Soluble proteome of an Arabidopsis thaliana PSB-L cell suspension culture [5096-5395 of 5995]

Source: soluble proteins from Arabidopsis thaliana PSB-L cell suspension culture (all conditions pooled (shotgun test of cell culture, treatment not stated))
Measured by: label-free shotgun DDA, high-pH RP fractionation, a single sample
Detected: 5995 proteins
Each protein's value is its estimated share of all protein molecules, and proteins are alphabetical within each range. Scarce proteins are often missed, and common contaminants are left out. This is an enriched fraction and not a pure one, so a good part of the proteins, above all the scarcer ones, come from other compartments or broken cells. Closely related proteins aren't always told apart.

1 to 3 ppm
Probable acyl-activating enzyme 5, peroxisomal (AAE5/AAE6): usual location: peroxisome; Abscisic-aldehyde oxidase (AAO3): usual location: cytoplasm; ABC transporter A family member 9 (ABCA9): usual location: endoplasmic reticulum; ABC transporter B family member 1 (ABCB1): usual location: cell membrane; ABC transporter B family member 25, mitochondrial (ABCB25): usual location: mitochondrion; ABC transporter F family member 2 (ABCF2); ABC transporter G family member 7 (ABCG7): usual location: membrane; Calcium-transporting ATPase 2, plasma membrane-type (ACA2): usual location: endoplasmic reticulum; Acetyl-CoA acetyltransferase 1 (ACCT1): usual location: cytoplasm and peroxisome; Alpha-galactosidase 1 (AGAL1): usual location: secreted and cell wall; ADP-ribosylation factor GTPase-activating protein AGD4 (AGD4); Phospholipid-transporting ATPase 3 (ALA3): usual location: Golgi and endoplasmic reticulum; Aspartic proteinase A2 (APA2): usual location: vacuole; Adenylyl-sulfate kinase 3 (APK3): usual location: cytoplasm and cytosol; Pumilio homolog 3 (APUM3): usual location: cytoplasm; Actin-related protein 5 (ARP5): usual location: nucleus and nucleoplasm.
Protein ABA AND ROS SENSITIVE 1 (ARS1): usual location: nucleus and cytoplasm; BTB/POZ domain-containing protein At1g01640 (At1g01640); TFIIE-alpha 1 (At1g03280); Transducin family protein / WD-40 repeat family protein (At1g04140); At1g19600 (At1g19600); Protein kinase superfamily protein (At1g23700); Nucleic acid binding protein (At1g27750); Putative UPF0725 protein At1g28500 (At1g28500); At1g29220 (At1g29220); Uncharacterized protein (At1g33050); C-jun-amino-terminal kinase-interacting protein (At1g36990); At1g45110 (At1g45110); RING-type E3 ubiquitin transferase (At1g52780); RNA-binding S4 domain-containing protein (At1g53120); At1g61690 (At1g61690); Pentatricopeptide repeat-containing protein At1g62590 (At1g62590/At1g63330).
At1g62730 (At1g62730); Sterile alpha motif (SAM) domain-containing protein (At1g70180); Uncharacterized protein At1g73380 (At1g73380); Protein kinase superfamily protein (At1g79640); Pentatricopeptide repeat-containing protein At1g80550, mitochondrial (At1g80550): usual location: mitochondrion; Protein MAIN-LIKE 2 (At2g04865): usual location: nucleus; At2g05250/F5G3.15 (At2g05230); F-box protein At2g17830 (At2g17830/At5g42460); Expressed protein (At2g20410); RNA-binding KH domain-containing protein (At2g22600); AFG1-like ATPase family protein (At2g25530); Pentatricopeptide repeat-containing protein At2g30780 (At2g30780); Uncharacterized conserved protein (UCP030365) (At2g40630); Protein kinase superfamily protein (At2g40980); SMAD/FHA domain-containing protein (At2g45460); EEIG1/EHBP1 protein amino-terminal domain protein (At3g01810).
Putative 4-hydroxy-4-methyl-2-oxoglutarate aldolase 1 (At3g02770); REF/SRPP-like protein At3g05500 (At3g05500); mRNA guanylyltransferase (At3g09100); AT3G11560 protein (At3g11560); Uncharacterized protein (At3g12590); Nucleic acid-binding proteins superfamily (At3g17030); RNA-binding (RRM/RBD/RNP motifs) family protein (At3g21100); Pentatricopeptide repeat-containing protein At3g22470, mitochondrial (At3g22470): usual location: mitochondrion; Hemolysin-like (At3g25470); Kelch repeat-containing protein At3g27220 (At3g27220): usual location: membrane; Transmembrane protein (At3g28720); Transcription factor IIIC, subunit 5 (At3g49410); Probable mannose-1-phosphate guanylyltransferase 2 (At3g55590); non-specific serine/threonine protein kinase (At3g58640); Pentatricopeptide repeat-containing protein At3g59040 (At3g59040); RING finger family protein (At3g60300).
Thylakoid lumenal 19 kDa protein, chloroplastic (At3g63540): usual location: plastid and chloroplast; Transmembrane protein (At4g04190); Electron carrier/ protein disulfide oxidoreductase (At4g08550); Translation initiation factor IF-2, mitochondrial (At4g11160); Translation initiation factor eIF2B subunit epsilon (At4g18300); Uncharacterized zinc finger CCHC domain-containing protein At4g19190 (At4g19190); Sucrase-like protein (At4g26620); ATP-dependent DNA helicase (At4g30780); Probable protein phosphatase 2C 62 (At4g33500); Spatacsin carboxy-terminus protein (At4g39420); F-box protein At5g03970 (At5g03970); Probable protein phosphatase 2C 69 (At5g10740); Pentatricopeptide repeat-containing protein At5g11310, mitochondrial (At5g11310): usual location: mitochondrion; At5g11730 (At5g11730); glucan endo-1,3-beta-D-glucosidase (At5g15870); Pentatricopeptide repeat-containing protein At5g16420, mitochondrial (At5g16420): usual location: mitochondrion.
AAA-type ATPase family protein (At5g16930); TatD related DNase (At5g17570); AT5g23390/T32G24_2 (At5g23390); Protein YIPF (At5g27490); DUF1995 domain protein, putative (DUF1995) (At5g27560); Adenylate kinase 5, chloroplastic (At5g35170): usual location: plastid and chloroplast; Pentatricopeptide repeat-containing protein At5g46100 (At5g46100); AT5g47090/K14A3_4 (At5g47090); Ribosomal protein L31 (At5g55125); RNA binding (RRM/RBD/RNP motifs) family protein (At5g60170); Probable methyltransferase PMT26 (At5g64030): usual location: Golgi; Cysteine protease ATG4a (ATG4A): usual location: cytoplasm; Autophagy protein 5 (ATG5): usual location: cytoplasm; Chaperone protein dnaJ 15 (ATJ15): usual location: cytoplasm and cytoskeleton; Patched family protein (ATNPC1-2); ATP synthase gamma chain 1, chloroplastic (ATPC1): usual location: plastid and chloroplast.
RNA recognition motif (RRM)-containing protein (ATSPEN2); Serine/threonine-protein kinase Aurora-2 (AUR2/AUR1): usual location: nucleus and cytoplasm; Auxilin-related protein 1 (AUXI1): usual location: cell membrane and Golgi; Protein AUXIN RESPONSE 4 (AXR4): usual location: endoplasmic reticulum; Beta-amylase 5 (BAM5): usual location: cytoplasm; Beta-glucosidase 16 (BGLU16); Beta-glucosidase 27 (BGLU27); Heat shock 70 kDa protein BIP3 (BIP3): usual location: endoplasmic reticulum and nucleus; Chromatin structure-remodeling complex protein BSH (BSH): usual location: nucleus; CASC3/Barentsz eIF4AIII binding protein (BTZ2); Probable CCR4-associated factor 1 homolog 6 (CAF1-6): usual location: nucleus and cytoplasm; Calmodulin-binding transcription activator 6 (CAMTA6): usual location: nucleus; Calmodulin-binding protein 60 B (CBP60B): usual location: nucleus; DUF21 domain-containing protein At4g14230 (CBSDUF2): usual location: membrane; Choline transporter protein 1 (CHER1): usual location: early endosome membrane and Golgi; Magnesium-chelatase subunit ChlI-2, chloroplastic (CHLI2): usual location: plastid and chloroplast.
Probable helicase CHR10 (CHR10): usual location: nucleus; COP1-interacting protein 4.1 (CIP41); COBRA-like protein 7 (COBL7): usual location: cell membrane; E3 ubiquitin-protein ligase COP1 (COP1): usual location: nucleus and cytoplasm; Cell division protein FtsY homolog, chloroplastic (CPFTSY): usual location: plastid and chloroplast; Protein CROWDED NUCLEI 1 (CRWN1): usual location: nucleus and nucleoplasm; Protein CROWDED NUCLEI 2 (CRWN2): usual location: nucleus and nucleoplasm; Protein CROWDED NUCLEI 3 (CRWN3): usual location: nucleus and nucleoplasm; Cleavage stimulation factor subunit 77 (CSTF77): usual location: nucleus; Sterol 14-demethylase (CYP51G1): usual location: membrane; Endoribonuclease Dicer homolog 3 (DCL3): usual location: nucleus and nucleolus; DEK domain-containing chromatin-associated protein 4 (DEK4): usual location: nucleus and nucleolus; Diacylglycerol kinase 5 (DGK5); Glycerol-3-phosphate dehydrogenase [NAD(+)] 1, chloroplastic (DHAPRD): usual location: plastid and chloroplast; Protein DEHYDRATION-INDUCED 19 homolog 5 (DI19-5): usual location: nucleus; Dicarboxylate transporter 2.1, chloroplastic (DIT2-1): usual location: plastid and chloroplast.
Pleckstrin homology (PH) domain-containing protein (DL4605C); Protein CHROMATIN REMODELING 35 (DRD1): usual location: nucleus; Transcription factor E2FB (E2FB/E2FC): usual location: cytoplasm and nucleus; Calcium-transporting ATPase 4, endoplasmic reticulum-type (ECA4): usual location: membrane; YTH domain-containing family protein (ECT7); Serine/threonine-protein kinase EDR1 (EDR1): usual location: cell membrane and endosome; Mitochondrial fission protein ELM1 (ELM1): usual location: mitochondrion; Gamma-tubulin complex component (EMB1427); ARM repeat superfamily protein (EMB2656); Pentatricopeptide repeat-containing protein At3g06430, chloroplastic (EMB2750): usual location: plastid and chloroplast; Ribosome 60S biogenesis amino-terminal protein (EMB2788); Early nodulin-like protein 13 (ENODL13): usual location: cell membrane; PX domain-containing protein EREL1 (EREL1): usual location: cytoplasm and cytosol; Exocyst subunit Exo70 family protein (EXO70D2); Exocyst subunit Exo70 family protein (EXO70F1); F-box/LRR-repeat protein 10 (FBL10).
Formin-like protein 14 (FH14); Formin-like protein 7 (FH7); Methyltransferase-like protein (FIO1); Protein FAR1-RELATED SEQUENCE 3 (FRS3): usual location: nucleus; ATP-dependent zinc metalloprotease FTSH 7, chloroplastic (FTSH7): usual location: plastid and chloroplast; Inactive glucose-6-phosphate 1-dehydrogenase 4, chloroplastic (G6PD4): usual location: plastid and chloroplast; Polygalacturonate 4-alpha-galacturonosyltransferase (GAUT1): usual location: Golgi; GLABROUS1 enhancer-binding protein-like (GEBPL): usual location: nucleus; At1g64185 (GLXI-LIKE); Glycerol-3-phosphate dehydrogenase [NAD(+)] 2, chloroplastic (GLY1): usual location: plastid and chloroplast; Golgi SNAP receptor complex member 1-1 (GOS11): usual location: Golgi; Protein SCO1 homolog 1, mitochondrial (HCC1): usual location: mitochondrion; Protein high chlorophyll fluorescent 107 (HCF107): usual location: plastid and chloroplast; Hypersensitive-induced response protein 2 (HIR2): usual location: cell membrane; WD40 repeat-containing protein HOS15 (HOS15): usual location: nucleus; HRF1 protein (HRF1).
2-oxoglutarate and iron-dependent oxygenase domain-containing protein ICU11 (ICU11): usual location: nucleus and nucleoplasm; Translation initiation factor IF3-1, mitochondrial (IF3-1): usual location: mitochondrion; Protein IQ-DOMAIN 29 (IQD29): usual location: nucleus and cytoplasm; Kinesin-like protein KIN-14G (KIN14G): usual location: cytoplasm and cytoskeleton; Homeobox protein knotted-1-like 6 (KNAT6): usual location: nucleus; Endoglucanase 25 (KOR): usual location: cell membrane; ATP-dependent DNA helicase 2 subunit KU70 (KU70): usual location: nucleus and cytoplasm; LOB domain-containing protein 4 (LBD4); Mitochondrial proton/calcium exchanger protein (LETM2); Alpha-aminoadipic semialdehyde synthase (LKR/SDH): usual location: cytoplasm; Lycopene epsilon cyclase, chloroplastic (LUT2): usual location: plastid and chloroplast; Short-chain dehydrogenase/reductase (MAC9.11); 65-kDa microtubule-associated protein 5 (MAP65-5): usual location: nucleus and cytoplasm; Microtubule-associated protein 70-1 (MAP70.1): usual location: cytoplasm and cytoskeleton; AT4g02720/T10P11_1 (MAS2); Maturase K (matK): usual location: plastid and chloroplast.
F-box protein MAX2 (MAX2): usual location: nucleus; Zinc ion binding / DNA binding protein (MBK5.18); Mediator of RNA polymerase II transcription subunit 22b (MED22B): usual location: nucleus; Mediator of RNA polymerase II transcription subunit 27 (MED27): usual location: nucleus; ARM repeat superfamily protein (MEE50); Methylesterase 10 (MES10); Peroxisomal fatty acid beta-oxidation multifunctional protein MFP2 (MFP2): usual location: glyoxysome and peroxisome; HIT-type Zinc finger family protein (MGI19.3); At5g51840 (MIO24.2); Mitogen-activated protein kinase kinase 3 (MKK3): usual location: nucleus and cytoplasm; Alpha/beta-Hydrolases superfamily protein (MLN1.18); DNA-binding protein (MMN10.5); E3 SUMO-protein ligase MMS21 (MMS21): usual location: nucleus and cytoplasm; MOB kinase activator-like 1A (MOB1A/MOB1B): usual location: nucleus and cell membrane; Outer membrane OMP85 family protein (MOP10.6); Mitogen-activated protein kinase 9 (MPK9).
Rab3 GTPase-activating protein catalytic subunit (MQJ2.13); At5g23680 (MQM1.5); ENTH/VHS family protein (MQN23.12); At5g51960 (MSG15.4); DNA mismatch repair protein MSH2 (MSH2): usual location: nucleus; Monosaccharide-sensing protein 2 (MSSP2): usual location: vacuole; At1g62110 (MTERF31); Transcription termination factor MTERF4, chloroplastic (MTERF4): usual location: plastid and chloroplast; Class I glutamine amidotransferase-like superfamily protein (MXA21.22); FAD/NAD(P)-binding oxidoreductase family protein (MYH19.13); Neutral ceramidase 2 (NCER2): usual location: secreted and endoplasmic reticulum; Serine/threonine-protein kinase Nek5 (NEK5); Protein NRT1/ PTR FAMILY 2.10 (NPF2.10): usual location: cell membrane; DNA-directed RNA polymerase IV subunit 1 (NRPD1): usual location: nucleus; Protein N-terminal asparagine amidohydrolase (NTAN1); Nuclear pore complex protein NUP35 (NUP35): usual location: nucleus and nuclear pore complex.
Nuclear pore complex protein NUP88 (NUP88): usual location: nucleus and nuclear pore complex; Uncharacterized protein At3g57990 (OEP40); Pentatricopeptide repeat-containing protein At2g15820, chloroplastic (OTP51): usual location: plastid and chloroplast; OVARIAN TUMOR DOMAIN-containing deubiquitinating enzyme 6 (OTU6): usual location: nucleus and cytoplasm; Phosphatidate phosphatase PAH1 (PAH1): usual location: cytoplasm and cytosol; Probable polyamine oxidase 5 (PAO5): usual location: cytoplasm; Protein unc-13 homolog (PATROL1): usual location: cytoplasm and cell membrane; Pentatricopeptide repeat-containing protein At5g59600 (PCMP-E1); Pentatricopeptide repeat-containing protein At3g29230 (PCMP-E27); Putative pentatricopeptide repeat-containing protein At1g03510 (PCMP-E3); Pentatricopeptide repeat-containing protein At4g14820 (PCMP-H3); Pentatricopeptide repeat-containing protein At2g25580 (PCMP-H75); Pentatricopeptide repeat-containing protein At3g47530 (PCMP-H76); PLASMODESMATA CALLOSE-BINDING PROTEIN 4 (PDCB4/At1g26450): usual location: cell membrane and cell junction; 15-cis-phytoene desaturase, chloroplastic/chromoplastic (PDS): usual location: plastid and chloroplast; Peroxidase 21 (PER21).
Peroxidase 54 (PER54): usual location: secreted and vacuole; Phosphatidylinositol 4-kinase gamma 5 (PI4KG5); Early endosome antigen (PICC); Plastidial pyruvate kinase 4, chloroplastic (PKP4): usual location: plastid and chloroplast; AT3g24160/MUJ8_16 (PMP); DNA polymerase delta subunit 3 (POLD3); Ribonucleases P/MRP protein subunit POP1 (POP1): usual location: nucleus and nucleolus; non-specific serine/threonine protein kinase (PPK1); Serine/threonine-protein kinase PRP4 homolog (PRP4KA); Photosystem II reaction center PSB28 protein, chloroplastic (PSB28): usual location: plastid and chloroplast; Phosphatidylserine decarboxylase proenzyme 1, mitochondrial (PSD1): usual location: mitochondrion; Protein PSK SIMULATOR 3 (PSI3): usual location: nucleus; Cell cycle checkpoint protein RAD17 (RAD17): usual location: nucleus; RAP domain-containing protein, chloroplastic (RAP): usual location: plastid and chloroplast; ATP-dependent DNA helicase Q-like 1 (RECQL1): usual location: nucleus; Probable galactinol--sucrose galactosyltransferase 6 (RFS6).
DEAD-box ATP-dependent RNA helicase 25 (RH25); DEAD-box ATP-dependent RNA helicase 46 (RH46); Reactive Intermediate Deaminase A, chloroplastic (RIDA): usual location: plastid and chloroplast; RNase H domain-containing protein (RNH1C); Replication protein A 70 kDa DNA-binding subunit A (RPA1A): usual location: nucleus; DNA-directed RNA polymerase subunit beta'' (rpoC2): usual location: plastid and chloroplast; Small ribosomal subunit protein eS4x (RPS4D): usual location: cytoplasm; At1g27060 (SAB1); SAC3 family protein A (SAC3A): usual location: nucleus; Scarecrow-like protein 14 (SCL14): usual location: nucleus; Scarecrow-like protein 34 (SCL34): usual location: nucleus; Serine carboxypeptidase-like 20 (SCPL20): usual location: secreted; Exocyst complex component SEC15A (SEC15A): usual location: cytoplasm and cytosol; Zinc finger (Ran-binding) family protein (SED1); SH3 domain-containing protein 3 (SH3P3): usual location: cytoplasmic vesicle and clathrin-coated vesicle; F-box/kelch-repeat protein SKIP4 (SKIP4).
Structural maintenance of chromosomes protein 1 (SMC1): usual location: nucleus and chromosome; Structural maintenance of chromosomes protein 4 (SMC4): usual location: nucleus; SNAP25 homologous protein SNAP33 (SNAP33): usual location: membrane; Phox (PX) domain-containing protein (SNX5); Inactive exonuclease DIS3L2 (SOV): usual location: cytoplasm; Protein SEEDLING PLASTID DEVELOPMENT 1 (SPD1): usual location: plastid and chloroplast; Serine protease SPPA, chloroplastic (SPPA): usual location: plastid and chloroplast; Signal peptide peptidase-like 3 (SPPL3): usual location: endosome membrane; Starch synthase 3, chloroplastic/amyloplastic (SS3): usual location: plastid and chloroplast; Protein STRICTOSIDINE SYNTHASE-LIKE 3 (SSL3): usual location: vacuole; Rhodanese-like domain-containing protein 6 (STR6); SWI/SNF complex subunit SWI3A (SWI3A): usual location: nucleus; Syntaxin-43 (SYP43): usual location: Golgi; Tetratricopeptide repeat (TPR)-like superfamily protein (T20K12.70); glucan endo-1,3-beta-D-glucosidase (T22E16.90); tRNA-specific adenosine deaminase TAD2 (TAD2): usual location: nucleus and cytoplasm.
Transcription factor TCP22 (TCP22): usual location: nucleus; Tetraspanin-7 (TET7): usual location: membrane; Transcription elongation factor TFIIS (TFIIS): usual location: nucleus; THO complex subunit 2 (THO2): usual location: nucleus; Protein TIC 62, chloroplastic (TIC62): usual location: plastid and chloroplast; Transmembrane 9 superfamily member 8 (TMN8): usual location: endosome membrane and Golgi; Trans-Golgi network-localized SYP41-interacting protein 1 (TNO1): usual location: Golgi; Mitochondrial import receptor subunit TOM20-4 (TOM20-4): usual location: mitochondrion; DNA topoisomerase 6 subunit A (TOP6A): usual location: nucleus; Phosphatidylinositol 3-and 4-kinase family protein with FAT domain-containing protein (TRA1A); tRNAse Z TRZ4, mitochondrial (TRZ4): usual location: mitochondrion; Inorganic pyrophosphatase TTM1 (TTM1): usual location: mitochondrion; S-adenosyl-L-methionine-dependent tRNA 4-demethylwyosine synthase (TYW1); Probable ubiquitin-conjugating enzyme E2 25 (UBC25); UDP-glycosyltransferase 72B1 (UGT72B1); UDP-glycosyltransferase 85A4 (UGT85A4).
Probable ubiquitin-like-specific protease 2B (ULP2B); E3 ubiquitin-protein ligase UPL1 (UPL1); Villin-1 (VLN1): usual location: cytoplasm and cytoskeleton; Serine/threonine-protein kinase VPS15 (VPS15): usual location: cytoplasm and Golgi; Vacuolar protein sorting-associated protein 20 homolog 1 (VPS20.1): usual location: endosome; Vacuolar protein sorting-associated protein 26C (VPS26C); Vesicle transport v-SNARE 11 (VTI11): usual location: Golgi and prevacuolar compartment membrane; Scar-like domain-containing protein WAVE 5 (WAVE5); WD repeat-containing protein WDS homolog (WDS): usual location: cytoplasm; LIM domain-containing protein WLIM1 (WLIM1): usual location: cytoplasm and cytoskeleton; At5g53080 (WTG1); Dual specificity protein kinase YAK1 homolog (YAK1).